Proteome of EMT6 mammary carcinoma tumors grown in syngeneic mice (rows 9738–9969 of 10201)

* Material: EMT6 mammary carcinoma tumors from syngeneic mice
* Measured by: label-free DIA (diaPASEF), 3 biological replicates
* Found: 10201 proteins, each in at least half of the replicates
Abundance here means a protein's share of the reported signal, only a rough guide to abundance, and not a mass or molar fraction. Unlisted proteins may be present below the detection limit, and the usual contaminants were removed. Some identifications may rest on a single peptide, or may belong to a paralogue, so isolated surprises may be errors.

Protein phosphatase Slingshot homolog 2 (Ssh2) [Q5SW75]: 0.77 ppm; Cadherin-23 (Cdh23) [Q99PF4]: 0.77 ppm, found in 2 of 3; Protein HEG homolog 1 (Heg1) [E9Q7X6]: 0.77 ppm; RNA exonuclease 1 homolog (Rexo1) [Q7TT28]: 0.77 ppm; Regulator of telomere elongation helicase 1 (Rtel1) [Q0VGM9]: 0.77 ppm; DNA repair protein XRCC3 (Xrcc3) [Q9CXE6]: 0.77 ppm; Shugoshin 1 (Sgo1) [Q9CXH7]: 0.77 ppm; Differentially expressed in FDCP 8 (Def8) [Q99J78]: 0.77 ppm; Large ribosomal subunit protein mL52 (Mrpl52) [Q9D0Y8]: 0.77 ppm; RILP-like protein 2 (Rilpl2) [Q99LE1]: 0.77 ppm, found in 2 of 3; Syncoilin (Sync) [Q9EPM5]: 0.77 ppm; A disintegrin and metalloproteinase with thrombospondin motifs 5 (Adamts5) [Q9R001]: 0.76 ppm; Hephaestin (Heph) [Q9Z0Z4]: 0.76 ppm, found in 2 of 3.
GATOR1 complex protein NPRL2 (Nprl2) [Q9WUE4]: 0.76 ppm; Ephrin-A1 (Efna1) [P52793]: 0.76 ppm; Small integral membrane protein 15 (Smim15) [Q3UTD9]: 0.76 ppm, found in 2 of 3; Steroid hormone receptor ERR2 (Esrrb) [Q61539]: 0.76 ppm; Dynein light chain 2, cytoplasmic (Dynll2) [Q9D0M5]: 0.76 ppm; Ly-6/neurotoxin-like protein 1 (Lynx1) [P0DP60]: 0.76 ppm; Gremlin-1 (Grem1) [O70326]: 0.76 ppm; T-cell surface antigen CD2 (Cd2) [P08920]: 0.76 ppm, found in 2 of 3; MAP/microtubule affinity-regulating kinase 4 (Mark4) [Q8CIP4]: 0.76 ppm; EF-hand calcium-binding domain-containing protein 4B (Cracr2a) [Q3UP38]: 0.75 ppm; Carbohydrate sulfotransferase 15 (Chst15) [Q91XQ5]: 0.75 ppm; Eukaryotic translation initiation factor 4E-binding protein 2 (Eif4ebp2) [P70445]: 0.75 ppm; Dual specificity protein phosphatase 10 (Dusp10) [Q9ESS0]: 0.75 ppm.
Diacylglycerol kinase delta (Dgkd) [E9PUQ8]: 0.75 ppm; Phosphatidylinositol polyphosphate 5-phosphatase type IV (Inpp5e) [Q9JII1]: 0.75 ppm; Ig kappa chain V-V region J606 (P01652): 0.75 ppm, found in 2 of 3; mRNA decay activator protein ZFP36 (Zfp36) [P22893]: 0.75 ppm; TBC1 domain family member 8 (Tbc1d8) [Q9Z1A9]: 0.75 ppm; FRAS1-related extracellular matrix protein 1 (Frem1) [Q684R7]: 0.75 ppm; Oxysterol-binding protein-related protein 10 (Osbpl10) [S4R1M9]: 0.75 ppm; BCL-6 corepressor (Bcor) [Q8CGN4]: 0.75 ppm; InaD-like protein (Patj) [Q63ZW7]: 0.74 ppm; Protein cornichon homolog 1 (Cnih1) [O35372]: 0.74 ppm; Transcription factor 7-like 1 (Tcf7l1) [Q9Z1J1]: 0.74 ppm, found in 2 of 3; Prickle planar cell polarity protein 3 (Prickle3) [Q80VL3]: 0.74 ppm; Coiled-coil alpha-helical rod protein 1 (Cchcr1) [Q8K2I2]: 0.74 ppm.
Complement C1r-B subcomponent (C1rb) [Q8CFG9]: 0.74 ppm; Probable cation-transporting ATPase 13A4 (Atp13a4) [Q5XF90]: 0.74 ppm; Ras association domain-containing protein 4 (Rassf4) [Q8CB96]: 0.73 ppm; Schlafen family member 2 (Slfn2) [Q9Z0I6]: 0.73 ppm; S-phase kinase-associated protein 2 (Skp2) [Q9Z0Z3]: 0.73 ppm; Dual specificity phosphatase 28 (Dusp28) [Q8BTR5]: 0.73 ppm; Transcriptional adapter 2-alpha (Tada2a) [Q8CHV6]: 0.73 ppm, found in 2 of 3; Polycomb group RING finger protein 1 (Pcgf1) [Q8R023]: 0.73 ppm; Rho guanine nucleotide exchange factor TIAM2 (Tiam2) [Q6ZPF3]: 0.73 ppm; Signal transducer and activator of transcription 4 (Stat4) [P42228]: 0.72 ppm; Phytanoyl-CoA hydroxylase-interacting protein-like (Phyhipl) [Q8BGT8]: 0.72 ppm, found in 2 of 3; Nucleoside diphosphate-linked moiety X motif 6 (Nudt6) [Q8CH40]: 0.72 ppm, found in 2 of 3; Calpain-6 (Capn6) [O35646]: 0.72 ppm, found in 2 of 3.
Ubiquinol-cytochrome c reductase complex assembly factor 6 (Uqcc6) [Q8BTC1]: 0.72 ppm; Glucose-6-phosphate 1-dehydrogenase 2 (G6pd2) [P97324]: 0.71 ppm; RUN domain-containing protein 1 (Rundc1) [Q0VDN7]: 0.71 ppm; Myoneurin (Mynn) [Q99MD8]: 0.71 ppm; Voltage-dependent L-type calcium channel subunit beta-3 (Cacnb3) [P54285]: 0.71 ppm; Iduronate 2-sulfatase (Ids) [Q08890]: 0.71 ppm; Protein DGCR6 (Dgcr6) [O35347]: 0.71 ppm; KATNB1-like protein 1 (Katnbl1) [Q9CWJ3]: 0.71 ppm; Suppressor of cytokine signaling 6 (Socs6) [Q9JLY0]: 0.7 ppm; Reversion-inducing cysteine-rich protein with Kazal motifs (Reck) [Q9Z0J1]: 0.7 ppm; Caspase recruitment domain-containing protein 11 (Card11) [Q8CIS0]: 0.7 ppm; Zinc finger protein 57 (Zfp57) [Q8C6P8]: 0.7 ppm, found in 2 of 3; Thiamine transporter 2 (Slc19a3) [Q99PL8]: 0.7 ppm.
Nucleotide triphosphate diphosphatase NUDT15 (Nudt15) [Q8BG93]: 0.7 ppm; Malignant fibrous histiocytoma-amplified sequence 1 homolog (Mfhas1) [Q3V1N1]: 0.69 ppm; F-BAR domain only protein 1 (Fcho1) [Q8K285]: 0.69 ppm, found in 2 of 3; Zinc finger protein 14 (Zfp14) [P10755]: 0.69 ppm; Membrane-associated phosphatidylinositol transfer protein 2 (Pitpnm2) [Q6ZPQ6]: 0.69 ppm; Coiled-coil domain-containing protein 32 (Ccdc32) [Q8BS39]: 0.69 ppm; ATP-binding cassette sub-family G member 3 (Abcg3) [Q99P81]: 0.69 ppm, found in 2 of 3; Serine/threonine-protein kinase SBK2 (Sbk2) [P0C5K1]: 0.69 ppm, found in 2 of 3; Follistatin (Fst) [P47931]: 0.69 ppm; Myosin-binding protein H (Mybph) [P70402]: 0.69 ppm, found in 2 of 3; Structure-specific endonuclease subunit SLX4 (Slx4) [Q6P1D7]: 0.69 ppm; Krueppel-like factor 10 (Klf10) [O89091]: 0.69 ppm; Multiple epidermal growth factor-like domains protein 8 (Megf8) [P60882]: 0.69 ppm.
Protein Mis18-alpha (Mis18a) [Q9CZJ6]: 0.69 ppm; N(6)-adenine-specific methyltransferase METTL4 (Mettl4) [Q3U034]: 0.69 ppm; Electron transfer flavoprotein regulatory factor 1 (Etfrf1) [Q91V16]: 0.68 ppm; Myelin proteolipid protein (Plp1) [P60202]: 0.68 ppm, found in 2 of 3; Zinc finger protein 654 (Znf654) [Q9DAU9]: 0.68 ppm; Zinc finger protein 691 (Znf691) [Q3TDE8]: 0.68 ppm; Receptor-type tyrosine-protein phosphatase T (Ptprt) [Q99M80]: 0.68 ppm; Bifunctional peptidase and arginyl-hydroxylase JMJD5 (Kdm8) [Q9CXT6]: 0.67 ppm, found in 2 of 3; Single-strand DNA endonuclease ASTE1 (Aste1) [Q8BIR2]: 0.67 ppm; Centromere protein L (Cenpl) [Q3U3S3]: 0.67 ppm; Protein TALPID3 (Talpid3) [E9PV87]: 0.67 ppm, found in 2 of 3; Alpha-1,3-mannosyl-glycoprotein 4-beta-N-acetylglucosaminyltransferase C (Mgat4c) [Q9D306]: 0.67 ppm; Zinc finger protein ZFPM2 (Zfpm2) [Q8CCH7]: 0.67 ppm.
DNA helicase MCM8 (Mcm8) [Q9CWV1]: 0.67 ppm; Centlein (Cntln) [A2AM05]: 0.66 ppm, found in 2 of 3; SREBP regulating gene protein (Spring1) [Q8BTG6]: 0.66 ppm; ATP-dependent RNA helicase homolog DQX1 (Dqx1) [Q924H9]: 0.66 ppm, found in 2 of 3; Synapsin-1 (Syn1) [O88935]: 0.66 ppm; Dual specificity protein phosphatase 23 (Dusp23) [Q6NT99]: 0.66 ppm; Serine/threonine-protein phosphatase 2B catalytic subunit gamma isoform (Ppp3cc) [P48455]: 0.66 ppm; Nectin-3 (Nectin3) [Q9JLB9]: 0.66 ppm; Zinc finger protein 219 (Znf219) [Q6IQX8]: 0.66 ppm; BBSome complex member BBS4 (Bbs4) [Q8C1Z7]: 0.66 ppm; Serpin A11 (Serpina11) [Q8CIE0]: 0.65 ppm; Oxidoreductase-like domain-containing protein 1 (Oxld1) [Q9CR10]: 0.65 ppm; Large ribosomal subunit protein bL34m (Mrpl34) [Q99N91]: 0.65 ppm.
Threonine aspartase 1 (Tasp1) [Q8R1G1]: 0.65 ppm, found in 2 of 3; RalBP1-associated Eps domain-containing protein 2 (Reps2) [Q80XA6]: 0.65 ppm; Myb/SANT-like DNA-binding domain-containing protein 4 (Msantd4) [Q91YU3]: 0.65 ppm; Somatomedin-B and thrombospondin type-1 domain-containing protein (Sbspon) [Q3UPR9]: 0.65 ppm; GDNF family receptor alpha-2 (Gfra2) [O08842]: 0.65 ppm, found in 2 of 3; WD repeat and SOCS box-containing protein 1 (Wsb1) [O54927]: 0.64 ppm; Delta-like protein 4 (Dll4) [Q9JI71]: 0.64 ppm; Integrin beta-like protein 1 (Itgbl1) [Q8VDV0]: 0.64 ppm; Cannabinoid receptor 2 (Cnr2) [P47936]: 0.64 ppm; Regulatory factor X-associated protein (Rfxap) [Q8VCG9]: 0.64 ppm; Zinc finger protein 667 (Znf667) [Q2TL60]: 0.64 ppm; Titin (Ttn) [A2ASS6]: 0.64 ppm; CMP-N-acetylneuraminate-beta-1,4-galactoside alpha-2,3-sialyltransferase (St3gal3) [P97325]: 0.64 ppm, found in 2 of 3.
Histone-arginine methyltransferase METTL23 (Mettl23) [A2AA28]: 0.64 ppm, found in 2 of 3; Dimethylaniline monooxygenase [N-oxide-forming] 2 (Fmo2) [Q8K2I3]: 0.64 ppm; Myeloid cell surface antigen CD33 (Cd33) [Q63994]: 0.64 ppm; Leucine-rich repeat-containing protein 4B (Lrrc4b) [P0C192]: 0.64 ppm, found in 2 of 3; Transcription factor COE1 (Ebf1) [Q07802]: 0.64 ppm, found in 2 of 3; Protein bicaudal C homolog 1 (Bicc1) [Q99MQ1]: 0.64 ppm, found in 2 of 3; Ribosomal protein S6 kinase alpha-6 (Rps6ka6) [Q7TPS0]: 0.63 ppm; HMG box-containing protein 1 (Hbp1) [Q8R316]: 0.63 ppm; Zinc finger protein 316 (Znf316) [Q6PGE4]: 0.63 ppm; ZZ-type zinc finger-containing protein 3 (Zzz3) [Q6KAQ7]: 0.63 ppm; Solute carrier family 22 member 15 (Slc22a15) [Q504N2]: 0.63 ppm; Protein FAM83G (Fam83g) [Q5SWY7]: 0.63 ppm, found in 2 of 3; DNA excision repair protein ERCC-6 (Ercc6) [F8VPZ5]: 0.63 ppm.
Glycoprotein integral membrane protein 1 (Ginm1) [Q91WR6]: 0.62 ppm, found in 2 of 3; PR domain zinc finger protein 15 (Prdm15) [E9Q8T2]: 0.62 ppm; Transforming growth factor beta activator LRRC33 (Nrros) [Q8BMT4]: 0.62 ppm; Beta-1,4-galactosyltransferase 6 (B4galt6) [Q9WVK5]: 0.62 ppm, found in 2 of 3; Ig heavy chain V region X24 (P01809): 0.62 ppm, found in 2 of 3; Semaphorin-6B (Sema6b) [O54951]: 0.62 ppm, found in 2 of 3; Zinc finger MIZ domain-containing protein 2 (Zmiz2) [Q8CIE2]: 0.62 ppm; NACHT, LRR and PYD domains-containing protein 1b allele 2 (Nlrp1b) [A1Z198]: 0.62 ppm, found in 2 of 3; Ski-like protein (Skil) [Q60665]: 0.61 ppm, found in 2 of 3; RNA pseudouridylate synthase domain-containing protein 1 (Rpusd1) [Q8VCZ8]: 0.61 ppm; Protein Lines homolog 1 (Lins1) [Q3U1D0]: 0.61 ppm, found in 2 of 3; Mastermind-like protein 1 (Maml1) [Q6T264]: 0.61 ppm; Papilin (Papln) [Q9EPX2]: 0.61 ppm, found in 2 of 3.
RNA 5'-monophosphate methyltransferase (Bcdin3d) [Q91YP1]: 0.61 ppm, found in 2 of 3; Cytohesin-interacting protein (Cytip) [Q91VY6]: 0.61 ppm, found in 2 of 3; Transmembrane protein 17 (Tmem17) [Q8K0U3]: 0.61 ppm, found in 2 of 3; Alpha-2-macroglobulin-P (A2m) [Q6GQT1]: 0.61 ppm; Protein SFI1 homolog (Sfi1) [Q3UZY0]: 0.6 ppm, found in 2 of 3; Zinc finger protein 646 (Zfp646) [Q6NV66]: 0.6 ppm; Retinoid-binding protein 7 (Rbp7) [Q9EPC5]: 0.6 ppm, found in 2 of 3; Centrobin (Cntrob) [Q8CB62]: 0.6 ppm; Beta-1,3-N-acetylglucosaminyltransferase lunatic fringe (Lfng) [O09010]: 0.6 ppm; Zinc finger protein ZIC 1 (Zic1/Zic3/Zic5) [P46684]: 0.6 ppm, found in 2 of 3; Angiopoietin-1 receptor (Tek) [Q02858]: 0.6 ppm; Solute carrier family 9 member C1 (Slc9c1) [Q6UJY2]: 0.6 ppm; Plexin-C1 (Plxnc1) [Q9QZC2]: 0.6 ppm.
DNA repair protein XRCC2 (Xrcc2) [Q9CX47]: 0.6 ppm, found in 2 of 3; Zinc finger protein 3 (Zfp3) [Q8BLB0]: 0.59 ppm; Zinc finger protein Helios (Ikzf2) [P81183]: 0.59 ppm; Protein moonraker (Kiaa0753) [Q6A000]: 0.59 ppm, found in 2 of 3; Epithelial cell adhesion molecule (Epcam) [Q99JW5]: 0.59 ppm; Sentrin-specific protease 2 (Senp2) [Q91ZX6]: 0.59 ppm; Protein tyrosine phosphatase type IVA 3 (Ptp4a3) [Q9D658]: 0.59 ppm; Membrane metallo-endopeptidase-like 1 (Mmel1) [Q9JLI3]: 0.59 ppm, found in 2 of 3; Sulfotransferase 1A1 (Sult1a1) [P52840]: 0.59 ppm, found in 2 of 3; Megakaryocyte-associated tyrosine-protein kinase (Matk) [P41242]: 0.59 ppm; VWFA and cache domain-containing protein 1 (Cachd1) [Q6PDJ1]: 0.58 ppm, found in 2 of 3; Centriolar coiled-coil protein of 110 kDa (Ccp110) [Q7TSH4]: 0.58 ppm; Leucine-rich repeat and fibronectin type-III domain-containing protein 4 (Lrfn4) [Q80XU8]: 0.58 ppm.
Lymphoid enhancer-binding factor 1 (Lef1) [P27782]: 0.58 ppm; Max-like protein X (Mlx) [O08609]: 0.58 ppm; Calcium-activated chloride channel regulator 2 (Clca2) [Q8BG22]: 0.58 ppm; Protein Shroom2 (Shroom2) [A2ALU4]: 0.58 ppm; Alpha-tubulin N-acetyltransferase 1 (Atat1) [Q8K341]: 0.57 ppm; Ubiquitin-like-conjugating enzyme ATG10 (Atg10) [Q8R1P4]: 0.57 ppm; ETS-related transcription factor Elf-4 (Elf4) [Q9Z2U4]: 0.57 ppm; Carboxylesterase 1F (Ces1f) [Q91WU0]: 0.57 ppm, found in 2 of 3; Telethonin (Tcap) [O70548]: 0.57 ppm, found in 2 of 3; Myb/SANT-like DNA-binding domain-containing protein 3 (Msantd3) [Q9CR78]: 0.57 ppm; Cytochrome c oxidase assembly factor 5 (Coa5) [Q99M07]: 0.57 ppm; Ras-specific guanine nucleotide-releasing factor RalGPS2 (Ralgps2) [Q9ERD6]: 0.57 ppm; Tubulinyl-Tyr carboxypeptidase 1 (Vash1) [Q8C1W1]: 0.57 ppm.
Ankyrin-2 (Ank2) [Q8C8R3]: 0.57 ppm, found in 2 of 3; Transcription termination factor 1b, mitochondrial (Mterf1b/Mterf1a) [B9EJ57]: 0.57 ppm, found in 2 of 3; SOSS complex subunit C (Inip) [Q3TXT3]: 0.56 ppm; Serine-rich coiled-coil domain-containing protein 2 (Ccser2) [Q3UHI0]: 0.56 ppm, found in 2 of 3; WW domain binding protein VOPP1 (Vopp1) [Q8R1C3]: 0.56 ppm; Forkhead box protein F1 (Foxf1) [Q61080]: 0.56 ppm; RecQ-mediated genome instability protein 1 (Rmi1) [Q9D4G9]: 0.55 ppm; G-protein coupled receptor 35 (Gpr35) [Q9ES90]: 0.55 ppm; Growth arrest-specific protein 2 (Gas2) [P11862]: 0.55 ppm, found in 2 of 3; DNA annealing helicase and endonuclease ZRANB3 (Zranb3) [Q6NZP1]: 0.55 ppm; Talin rod domain-containing protein 1 (Tlnrd1) [Q9ERE8]: 0.55 ppm; Zinc finger CCCH domain-containing protein 3 (Zc3h3) [Q8CHP0]: 0.55 ppm; Junctional adhesion molecule B (Jam2) [Q9JI59]: 0.55 ppm, found in 2 of 3.
Protein Wnt-5a (Wnt5a/Wnt5b) [P22725]: 0.55 ppm; 60 kDa lysophospholipase (Aspg) [A0JNU3]: 0.55 ppm, found in 2 of 3; Protocadherin-16 (Dchs1) [E9PVD3]: 0.55 ppm, found in 2 of 3; UPF0462 protein C4orf33 homolog (D3Ertd751e) [Q8BGN2]: 0.55 ppm; ADAMTS-like protein 1 (Adamtsl1) [Q8BLI0]: 0.55 ppm, found in 2 of 3; Solute carrier family 26 member 6 (Slc26a6) [Q8CIW6]: 0.54 ppm; WD repeat-containing protein 53 (Wdr53) [Q9DB94]: 0.54 ppm; Disks large homolog 4 (Dlg4) [Q62108]: 0.54 ppm; Ubiquitin carboxyl-terminal hydrolase 26 (Usp26) [Q99MX1]: 0.54 ppm, found in 2 of 3; Semaphorin-6D (Sema6d) [Q76KF0]: 0.54 ppm; Mitochondrial nucleoid-associated protein 1 (Mtnap1) [Q6PIX9]: 0.54 ppm; Immunoglobulin superfamily member 10 (Igsf10) [Q3V1M1]: 0.54 ppm; RNA-binding protein Musashi homolog 1 (Msi1) [Q61474]: 0.54 ppm, found in 2 of 3.
Intermediate filament family orphan 2 (Iffo2) [Q8R2V2]: 0.54 ppm; Carbohydrate sulfotransferase 3 (Chst3) [O88199]: 0.54 ppm, found in 2 of 3; RCC1 domain-containing protein 1 (Rccd1) [Q8BTU7]: 0.53 ppm, found in 2 of 3; Ufm1-specific protease 1 (Ufsp1) [Q9CZP0]: 0.53 ppm; Protein phosphatase 1 regulatory subunit 14A (Ppp1r14a) [Q91VC7]: 0.52 ppm, found in 2 of 3; Uncharacterized protein C9orf85 homolog (Q9CQ90): 0.52 ppm, found in 2 of 3; Zinc finger protein 568 (Znf568) [E9PYI1]: 0.52 ppm; AP-4 complex accessory subunit Tepsin (Tepsin) [Q3U3N6]: 0.52 ppm; Synaptotagmin-like protein 4 (Sytl4) [Q9R0Q1]: 0.51 ppm; R-spondin-2 (Rspo2) [Q8BFU0]: 0.51 ppm; Protein chibby homolog 1 (Cby1) [Q9D1C2]: 0.51 ppm, found in 2 of 3; Ribosomal biogenesis factor (Rbis) [Q0VG62]: 0.51 ppm; Inositol polyphosphate multikinase (Ipmk) [Q7TT16]: 0.5 ppm.
Multiple epidermal growth factor-like domains protein 10 (Megf10) [Q6DIB5]: 0.5 ppm; F-box/WD repeat-containing protein 5 (Fbxw5) [Q9QXW2]: 0.5 ppm; Ubinuclein-1 (Ubn1) [Q4G0F8]: 0.5 ppm; Amphiregulin (Areg) [P31955]: 0.5 ppm; Nectin-4 (Nectin4) [Q8R007]: 0.5 ppm, found in 2 of 3; B-cell lymphoma 3 protein homolog (Bcl3) [Q9Z2F6]: 0.5 ppm, found in 2 of 3; Alpha-fetoprotein (Afp) [P02772]: 0.5 ppm, found in 2 of 3; Protein SLX4IP (Slx4ip) [Q9D7Y9]: 0.49 ppm; Anaphase-promoting complex subunit 13 (Anapc13) [Q8R034]: 0.49 ppm, found in 2 of 3; Zinc finger protein 710 (Znf710) [Q3U288]: 0.49 ppm; BTB/POZ domain-containing protein KCTD2 (Kctd2) [Q8CEZ0]: 0.49 ppm.